**Basal cell adhesion molecule (Bcam), Rattus norvegicus**

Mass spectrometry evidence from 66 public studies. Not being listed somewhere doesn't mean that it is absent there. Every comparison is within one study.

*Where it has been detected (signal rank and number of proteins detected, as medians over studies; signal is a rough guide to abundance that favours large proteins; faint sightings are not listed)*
- lung [#190 of 5100 (3 studies, 110 to 490)]
- glomerulus [#270 of 6200 (1 study)]
- right atrium [#480 of 5700 (1 study)]
- left atrium [#490 of 5600 (1 study)]
- heart ventricle [#320 of 2100 (1 study)]
- primitive heart tube [#610 of 7100 (1 study)]
- left ventricle [#620 of 5400 (1 study)]
- bronchoalveolar lavage fluid [#210 of 470 (1 study)]
- heart left ventricle [#570 of 3300 (4 studies, 450 to 920)]
- right ventricle [#590 of 3200 (2 studies, 500 to 680)]
- biotube graft [#420 of 1600 (1 study)]
- neurointermediate lobe of pituitary [#960 of 7400 (2 studies, 940 to 980)]
- kidney tubules [#930 of 5900 (1 study)]
- urine [#540 of 1900 (1 study)]
- cardiomyocytes [#760 of 3500 (4 studies, 370 to 880)]
- cochlea [#600 of 2000 (1 study)]
- cerebrospinal fluid [#420 of 990 (1 study)]
- cardiomyocyte-neuron co-culture [#720 of 2500 (1 study)]
- heart [#670 of 2100 (13 studies, middle half 550 to 960)]
- atrial cardiomyocytes [#960 of 4400 (1 study)]
- INS-1 cells [#1100 of 5000 (1 study)]
- kidney [#1000 of 4000 (6 studies, 890 to 1400)]
- skeletal muscle [#960 of 2600 (2 studies, 910 to 1000)]
- heart primordium [#1600 of 7200 (1 study)]
- spinal cord [#1500 of 5500 (4 studies, 720 to 2000)]
- lateral septum [#1300 of 3800 (1 study)]
- trigeminal ganglion [#1500 of 4800 (1 study)]
- INS-1 832/13 cells [#1300 of 3200 (1 study)]
- spleen [#1600 of 2600 (1 study)]
- PC12 cells [#2000 of 3700 (2 studies, 1400 to 2600)]
- liver [#2300 of 4600 (3 studies, 2100 to 4400)]
- cerebral cortex [#2200 of 3900 (1 study)]
- submandibular gland [#2400 of 4700 (1 study)]
- cardiac fibroblasts [#1900 of 2800 (1 study)]
- Sertoli cells [#2400 of 4400 (1 study)]
- medial amygdala [#2500 of 4500 (1 study)]
- testis [#2000 of 2900 (3 studies, 1900 to 3100)]
- hippocampus [#3500 of 8500 (2 studies, 2700 to 4300)]
- frontal cortex [#3000 of 5800 (2 studies, 1900 to 4000)]
- medial prefrontal cortex [#2800 of 4500 (1 study)]
- prostate [#2700 of 3900 (1 study)]
- cerebellum molecular layer [#3400 of 5100 (1 study)]
- cultured neuronal cells [#4000 of 6300 (1 study)]
- INS-1E cells [#6100 of 10000 (1 study)]

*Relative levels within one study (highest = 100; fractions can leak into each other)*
- lung 100, heart 41, kidney 13, skeletal muscle 8, down to testis 2
- lung 100, kidney 17, skeletal muscle 16, testis 3
- microvascular fragment spheroids 100, tumor cell spheroids 55, angiotumoroids 32

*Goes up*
- secreted proteins in the culture medium of rat PC12 cells | VAMP7 knockout vs wild type | 7.1-fold (n=3)

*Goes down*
- angiotumoroids of primary rat breast tumor cells co-cultured with adipose-derived microvascular fragments in low-attachment culture vs spheroids of rat adipose-derived microvascular fragments grown in low-attachment culture | angiotumoroid (tumor cells plus microvascular fragments) vs microvascular fragment spheroid | 2.9-fold (n=4)

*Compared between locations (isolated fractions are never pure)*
- Rattus norvegicus | cardiac fibroblasts vs cardiomyocytes | 4.7-fold lower (n=3)
- Rattus norvegicus INS-1E cells | nucleus vs total lysate | 1.9-fold higher (n=3)
- Rattus norvegicus | kidney vs lung | 6.9-fold lower (n=8, technical repeats)
- Rattus norvegicus | kidney vs liver | quantified only in kidney (n=3)
- Rattus norvegicus | tubules vs glomeruli, after ex vivo perifusion | 4.8-fold lower (n=3)
- Rattus norvegicus | lung vs kidney | 5.3-fold higher (n=4)
- Rattus norvegicus | skeletal muscle vs liver, both fresh frozen | quantified only in muscle frozen (n=4)
- Rattus norvegicus | skeletal muscle vs heart | 4-fold lower (n=8, technical repeats)
- Rattus norvegicus | testis vs kidney | 4.9-fold lower (n=4)